**PF3D7_1416000 (Uncharacterized protein), Plasmodium falciparum**

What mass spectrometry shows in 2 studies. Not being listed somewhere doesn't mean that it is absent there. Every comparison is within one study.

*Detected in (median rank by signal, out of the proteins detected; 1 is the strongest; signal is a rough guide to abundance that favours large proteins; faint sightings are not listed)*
• stage V gametocytes; rank 1200 of 2300 (1 study)
• cultured cells; rank 1700 of 4200 (1 study)

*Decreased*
• Plasmodium falciparum parasites in cultured human red blood cells, whole cell lysate | GID2 knockout vs wild type | 2.4× (n=5)
• Plasmodium falciparum gametocytes in cultured human red blood cells | GD1 knockout vs wild type, day 5 | 2.8× (n=5)
• Plasmodium falciparum IGP2 gametocytes in cultured human red blood cells | DPL deletion vs wild type, day 6 | 7.1× (n=4)
• Plasmodium falciparum IGP2 gametocytes in cultured human red blood cells | DPL deletion vs wild type, day 9 | 11× (n=4)
• Plasmodium falciparum IGP2 gametocytes in cultured human red blood cells | DPL deletion vs wild type, day 12 | 9× (n=4)